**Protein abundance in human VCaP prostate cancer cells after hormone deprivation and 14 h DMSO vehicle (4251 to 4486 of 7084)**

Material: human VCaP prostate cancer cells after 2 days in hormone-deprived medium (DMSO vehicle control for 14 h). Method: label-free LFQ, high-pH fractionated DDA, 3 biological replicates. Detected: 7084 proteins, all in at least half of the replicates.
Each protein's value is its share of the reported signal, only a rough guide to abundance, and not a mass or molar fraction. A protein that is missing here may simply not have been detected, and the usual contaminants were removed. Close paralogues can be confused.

DHX33 (ATP-dependent RNA helicase DHX33) | 12 ppm
MYRIP (Rab effector MyRIP) | 12 ppm
CHMP4C (Charged multivesicular body protein 4c) | 12 ppm
TERF2 (Telomeric repeat-binding factor 2) | 12 ppm
MYO9B (Unconventional myosin-IXb) | 12 ppm
EPB41L5 (Band 4.1-like protein 5) | 12 ppm
TBC1D23 (TBC1 domain family member 23) | 12 ppm
HYPK (Huntingtin-interacting protein K) | 12 ppm
RAC3 (Ras-related C3 botulinum toxin substrate 3) | 12 ppm
ZNF579 (Zinc finger protein 579) | 12 ppm
ERCC6 (DNA excision repair protein ERCC-6) | 12 ppm
HOOK3 (Protein Hook homolog 3) | 12 ppm
RNF31 (E3 ubiquitin-protein ligase RNF31) | 12 ppm
LOXHD1 (Lipoxygenase homology domain-containing protein 1) | 12 ppm
ATG5 (Autophagy protein 5) | 12 ppm
RXRB (Retinoic acid receptor RXR-beta) | 12 ppm
COX15 (Heme A synthase COX15) | 12 ppm
NRM (Nurim) | 12 ppm
INTS11 (Integrator complex subunit 11) | 12 ppm
RIPK2 (Receptor-interacting serine/threonine-protein kinase 2) | 12 ppm
PTPRJ (Receptor-type tyrosine-protein phosphatase eta) | 12 ppm
MAP7D1 (MAP7 domain-containing protein 1) | 12 ppm
DCTN3 (Dynactin subunit 3) | 12 ppm
KPNA6 (Importin subunit alpha-7) | 12 ppm
BMI1 (Polycomb complex protein BMI-1) | 12 ppm
RAB23 (Ras-related protein Rab-23) | 11 ppm
GCA (Grancalcin) | 11 ppm
EPS8L1 (Epidermal growth factor receptor kinase substrate 8-like protein 1) | 11 ppm
SLC30A7 (Zinc transporter 7) | 11 ppm
ATP7A (Copper-transporting ATPase 1) | 11 ppm
OARD1 (ADP-ribose glycohydrolase OARD1) | 11 ppm
RWDD1 (RWD domain-containing protein 1) | 11 ppm
REPIN1 (DNA-binding protein REPIN1) | 11 ppm
ARHGEF5 (Rho guanine nucleotide exchange factor 5) | 11 ppm
KIF14 (Kinesin-like protein KIF14) | 11 ppm
TRMT61A (tRNA (adenine(58)-N(1))-methyltransferase catalytic subunit TRMT61A) | 11 ppm
FANCD2 (Fanconi anemia group D2 protein) | 11 ppm
KPNA3 (Importin subunit alpha-4) | 11 ppm
ABHD5 (1-acylglycerol-3-phosphate O-acyltransferase ABHD5) | 11 ppm
IREB2 (Iron-responsive element-binding protein 2) | 11 ppm
POFUT2 (GDP-fucose protein O-fucosyltransferase 2) | 11 ppm
KIAA1671 (Uncharacterized protein KIAA1671) | 11 ppm
ALG1 (Chitobiosyldiphosphodolichol beta-mannosyltransferase) | 11 ppm
DDX49 (Probable ATP-dependent RNA helicase DDX49) | 11 ppm
MPDZ (Multiple PDZ domain protein) | 11 ppm
KIAA2013 (Uncharacterized protein KIAA2013) | 11 ppm
POLE (DNA polymerase epsilon catalytic subunit A) | 11 ppm
UBAC2 (Ubiquitin-associated domain-containing protein 2) | 11 ppm
GNPDA2 (Glucosamine-6-phosphate deaminase 2) | 11 ppm
METTL2B (tRNA N(3)-cytidine methyltransferase METTL2B) | 11 ppm
COA6 (Cytochrome c oxidase assembly factor 6 homolog) | 11 ppm
CRTC1 (CREB-regulated transcription coactivator 1) | 11 ppm
WDR81 (WD repeat-containing protein 81) | 11 ppm
CALCOCO2 (Calcium-binding and coiled-coil domain-containing protein 2) | 11 ppm
CCDC59 (Thyroid transcription factor 1-associated protein 26) | 11 ppm
SNX30 (Sorting nexin-30) | 11 ppm
SNRNP27 (U4/U6.U5 small nuclear ribonucleoprotein 27 kDa protein) | 11 ppm
CYFIP2 (Cytoplasmic FMR1-interacting protein 2) | 11 ppm
WDR37 (WD repeat-containing protein 37) | 11 ppm
MTARC2 (Mitochondrial amidoxime reducing component 2) | 11 ppm
CHMP4A (Charged multivesicular body protein 4a) | 11 ppm
THAP12 (52 kDa repressor of the inhibitor of the protein kinase) | 11 ppm
GGA1 (ADP-ribosylation factor-binding protein GGA1) | 11 ppm
VWA5B2 (von Willebrand factor A domain-containing protein 5B2) | 11 ppm
MT-ND2 (NADH-ubiquinone oxidoreductase chain 2) | 11 ppm
ZPR1 (Zinc finger protein ZPR1) | 11 ppm
MAPK3 (Mitogen-activated protein kinase 3) | 11 ppm
CTSB (Cathepsin B) | 11 ppm
SKI (Ski oncogene) | 11 ppm
TBC1D2B (TBC1 domain family member 2B) | 11 ppm
GABPB1 (GA-binding protein subunit beta-1) | 11 ppm
URGCP (Up-regulator of cell proliferation) | 11 ppm
SNX4 (Sorting nexin-4) | 11 ppm
GSE1 (Genetic suppressor element 1) | 11 ppm
TGS1 (Trimethylguanosine synthase) | 11 ppm
OTUD7B (OTU domain-containing protein 7B) | 11 ppm
MAP2K7 (Dual specificity mitogen-activated protein kinase kinase 7) | 11 ppm
CC2D1A (Coiled-coil and C2 domain-containing protein 1A) | 11 ppm
STX16 (Syntaxin-16) | 11 ppm
RABEPK (Rab9 effector protein with kelch motifs) | 11 ppm
SIPA1 (Signal-induced proliferation-associated protein 1) | 11 ppm
STX8 (Syntaxin-8) | 11 ppm
ECD (Protein ecdysoneless homolog) | 11 ppm
YAF2 (YY1-associated factor 2) | 11 ppm
APOBEC3F (DNA dC->dU-editing enzyme APOBEC-3F) | 11 ppm
PXMP2 (Peroxisomal membrane protein 2) | 11 ppm
EML1 (Echinoderm microtubule-associated protein-like 1) | 11 ppm
PRC1 (Protein regulator of cytokinesis 1) | 11 ppm
GLRX5 (Glutaredoxin-related protein 5, mitochondrial) | 11 ppm
ARRDC1 (Arrestin domain-containing protein 1) | 11 ppm
PICK1 (PRKCA-binding protein) | 11 ppm
TUBA1C (Tubulin alpha-1C chain) | 11 ppm
STK26 (Serine/threonine-protein kinase 26) | 11 ppm
SEZ6L2 (Seizure 6-like protein 2) | 11 ppm
ZNF518B (Zinc finger protein 518B) | 11 ppm
STX17 (Syntaxin-17) | 11 ppm
IRF6 (Interferon regulatory factor 6) | 11 ppm
MAML3 (Mastermind-like protein 3) | 11 ppm
LASP1 (LIM and SH3 domain protein 1) | 11 ppm
GDPGP1 (GDP-D-glucose phosphorylase 1) | 11 ppm
TAF6L (TAF6-like RNA polymerase II p300/CBP-associated factor-associated factor 65 kDa subunit 6L) | 11 ppm
RC3H1 (Roquin-1) | 11 ppm
RSBN1 (Lysine-specific demethylase 9) | 11 ppm
POP4 (Ribonuclease P protein subunit p29) | 11 ppm
DICER1 (Endoribonuclease Dicer) | 11 ppm
EXOC3 (Exocyst complex component 3) | 11 ppm
FYTTD1 (UAP56-interacting factor) | 11 ppm
SERINC1 (Serine incorporator 1) | 11 ppm
MTHFD2 (Bifunctional methylenetetrahydrofolate dehydrogenase/cyclohydrolase, mitochondrial) | 11 ppm
CCDC82 (Coiled-coil domain-containing protein 82) | 11 ppm
POLR3E (DNA-directed RNA polymerase III subunit RPC5) | 11 ppm
ZNF451 (E3 SUMO-protein ligase ZNF451) | 11 ppm
RB1CC1 (RB1-inducible coiled-coil protein 1) | 11 ppm
NDUFAF1 (Complex I intermediate-associated protein 30, mitochondrial) | 11 ppm
MRPL33 (Large ribosomal subunit protein bL33m) | 11 ppm
LZTFL1 (Leucine zipper transcription factor-like protein 1) | 11 ppm
ARID5B (AT-rich interactive domain-containing protein 5B) | 11 ppm
SMYD5 (Protein-lysine N-trimethyltransferase SMYD5) | 11 ppm
ZHX1 (Zinc fingers and homeoboxes protein 1) | 11 ppm
NUMB (Protein numb homolog) | 11 ppm
FAR1 (Fatty acyl-CoA reductase 1) | 11 ppm
EMC10 (ER membrane protein complex subunit 10) | 11 ppm
ENSP00000447670.1 | 11 ppm
EXOSC7 (Exosome complex component RRP42) | 11 ppm
NSD1 (Histone-lysine N-methyltransferase, H3 lysine-36 specific) | 11 ppm
NPC1 (NPC intracellular cholesterol transporter 1) | 11 ppm
CCZ1/CCZ1B (Vacuolar fusion protein CCZ1 homolog) | 11 ppm
B3GALT6 (Beta-1,3-galactosyltransferase 6) | 11 ppm
RCC1L (RCC1-like G exchanging factor-like protein) | 11 ppm
CTSH (Pro-cathepsin H) | 11 ppm
SLC7A2 (Cationic amino acid transporter 2) | 11 ppm
MORC2 (ATPase MORC2) | 11 ppm
SEPTIN3 (Neuronal-specific septin-3) | 11 ppm
FNDC3A (Fibronectin type-III domain-containing protein 3A) | 11 ppm
PSME3IP1 (PSME3-interacting protein) | 11 ppm
WASHC1 (WASH complex subunit 1) | 11 ppm
INSR (Insulin receptor) | 11 ppm
NUPR1 (Nuclear protein 1) | 11 ppm
YRDC (Threonylcarbamoyl-AMP synthase) | 11 ppm
NAA20 (N-alpha-acetyltransferase 20) | 11 ppm
TMEM126B (Complex I assembly factor TMEM126B, mitochondrial) | 11 ppm
SCFD2 (Sec1 family domain-containing protein 2) | 11 ppm
PHF10 (PHD finger protein 10) | 11 ppm
GTF2H1 (General transcription factor IIH subunit 1) | 11 ppm
CIAO1 (Probable cytosolic iron-sulfur protein assembly protein CIAO1) | 11 ppm
ENSP00000496077.1 | 11 ppm
AUP1 (Lipid droplet-regulating VLDL assembly factor AUP1) | 11 ppm
ACTR10 (Actin-related protein 10) | 11 ppm
FLNC (Filamin-C) | 11 ppm
PRKCI (Protein kinase C iota type) | 11 ppm
RPS6KB1 (Ribosomal protein S6 kinase beta-1) | 11 ppm
HSF1 (Heat shock factor protein 1) | 11 ppm
MCRIP2 (MAPK regulated corepressor interacting protein 2) | 11 ppm
CAMK1D (Calcium/calmodulin-dependent protein kinase type 1D) | 11 ppm
TRIM65 (E3 ubiquitin-protein ligase TRIM65) | 11 ppm
ABCB10 (ATP-binding cassette sub-family B member 10, mitochondrial) | 11 ppm
CAMK2B (Calcium/calmodulin-dependent protein kinase type II subunit beta) | 11 ppm
CRTAP (Cartilage-associated protein) | 11 ppm
PIKFYVE (1-phosphatidylinositol 3-phosphate 5-kinase) | 11 ppm
ITFG2 (KICSTOR complex protein ITFG2) | 11 ppm
DIAPH2 (Protein diaphanous homolog 2) | 11 ppm
RSU1 (Ras suppressor protein 1) | 11 ppm
HELLS (Lymphoid-specific helicase) | 11 ppm
ANKZF1 (tRNA endonuclease ANKZF1) | 11 ppm
USE1 (Vesicle transport protein USE1) | 11 ppm
EXOG (Nuclease EXOG, mitochondrial) | 11 ppm
PLD3 (5'-3' exonuclease PLD3) | 10 ppm
CDC37L1 (Hsp90 co-chaperone Cdc37-like 1) | 10 ppm
FARP2 (FERM, ARHGEF and pleckstrin domain-containing protein 2) | 10 ppm
MGA (MAX gene-associated protein) | 10 ppm
SRR (Serine racemase) | 10 ppm
DOCK9 (Dedicator of cytokinesis protein 9) | 10 ppm
MSL1 (Male-specific lethal 1 homolog) | 10 ppm
RPP40 (Ribonuclease P protein subunit p40) | 10 ppm
POLR2I (DNA-directed RNA polymerase II subunit RPB9) | 10 ppm
HUS1 (Checkpoint protein HUS1) | 10 ppm
EXOSC9 (Exosome complex component RRP45) | 10 ppm
PAAF1 (Proteasomal ATPase-associated factor 1) | 10 ppm
NDUFB1 (NADH dehydrogenase [ubiquinone] 1 beta subcomplex subunit 1) | 10 ppm
SOS1 (Son of sevenless homolog 1) | 10 ppm
PTS (6-pyruvoyl tetrahydrobiopterin synthase) | 10 ppm
GGA3 (ADP-ribosylation factor-binding protein GGA3) | 10 ppm
PHKG2 (Phosphorylase b kinase gamma catalytic chain, liver/testis isoform) | 10 ppm
YJU2 (Splicing factor YJU2) | 10 ppm
PMEPA1 (Protein TMEPAI) | 10 ppm
RABL3 (Rab-like protein 3) | 10 ppm
GPX4 (Phospholipid hydroperoxide glutathione peroxidase GPX4) | 10 ppm
HMOX2 (Heme oxygenase 2) | 10 ppm
STAT5B (Signal transducer and activator of transcription 5B) | 10 ppm
MAP4K5 (Mitogen-activated protein kinase kinase kinase kinase 5) | 10 ppm
UBE2E1 (Ubiquitin-conjugating enzyme E2 E1) | 10 ppm
ENO3 (Beta-enolase) | 10 ppm
TRIM23 (E3 ubiquitin-protein ligase TRIM23) | 10 ppm
SNX15 (Sorting nexin-15) | 10 ppm
TTC39A (Tetratricopeptide repeat protein 39A) | 10 ppm
CTNND2 (Catenin delta-2) | 10 ppm
DNAJB12 (DnaJ homolog subfamily B member 12) | 10 ppm
FXN (Frataxin, mitochondrial) | 10 ppm
FBLN2 (Fibulin-2) | 10 ppm
MAP4K2 (Mitogen-activated protein kinase kinase kinase kinase 2) | 10 ppm
WDR59 (GATOR2 complex protein WDR59) | 10 ppm
MGLL (Monoglyceride lipase) | 10 ppm
ASCC2 (Activating signal cointegrator 1 complex subunit 2) | 10 ppm
ATP6V1F (V-type proton ATPase subunit F) | 10 ppm
FASTKD2 (FAST kinase domain-containing protein 2, mitochondrial) | 10 ppm
TBCC (Tubulin-specific chaperone C) | 10 ppm
CCNY (Cyclin-Y) | 10 ppm
TMEM134 (Transmembrane protein 134) | 10 ppm
MECR (Enoyl-[acyl-carrier-protein] reductase, mitochondrial) | 10 ppm
TNRC6B (Trinucleotide repeat-containing gene 6B protein) | 10 ppm
NFRKB (Nuclear factor related to kappa-B-binding protein) | 10 ppm
PUS10 (tRNA pseudouridine synthase Pus10) | 10 ppm
CRELD2 (Protein disulfide isomerase CRELD2) | 10 ppm
PPP1R13B (Apoptosis-stimulating of p53 protein 1) | 10 ppm
ZKSCAN8 (Zinc finger protein with KRAB and SCAN domains 8) | 10 ppm
MCL1 (Induced myeloid leukemia cell differentiation protein Mcl-1) | 10 ppm
RASA1 (Ras GTPase-activating protein 1) | 10 ppm
TLCD1 (TLC domain-containing protein 1) | 10 ppm
RWDD2B (RWD domain-containing protein 2B) | 10 ppm
CEP170B (Centrosomal protein of 170 kDa protein B) | 10 ppm
MYO9A (Unconventional myosin-IXa) | 10 ppm
BUD13 (BUD13 homolog) | 10 ppm
DPP8 (Dipeptidyl peptidase 8) | 10 ppm
ACAP2 (Arf-GAP with coiled-coil, ANK repeat and PH domain-containing protein 2) | 10 ppm
JMJD6 (Bifunctional arginine demethylase and lysyl-hydroxylase JMJD6) | 10 ppm
KDSR (3-ketodihydrosphingosine reductase) | 10 ppm
DENND6A (Protein DENND6A) | 10 ppm
NSUN5 (28S rRNA (cytosine-C(5))-methyltransferase) | 10 ppm
ABI2 (Abl interactor 2) | 10 ppm
NECAP2 (Adaptin ear-binding coat-associated protein 2) | 10 ppm
FAM210A (Protein FAM210A) | 10 ppm
RBMXL1 (RNA binding motif protein, X-linked-like-1) | 10 ppm
NAA30 (N-alpha-acetyltransferase 30) | 10 ppm
ZNF618 (Zinc finger protein 618) | 10 ppm
HEATR6 (HEAT repeat-containing protein 6) | 10 ppm
TP53BP2 (Apoptosis-stimulating of p53 protein 2) | 10 ppm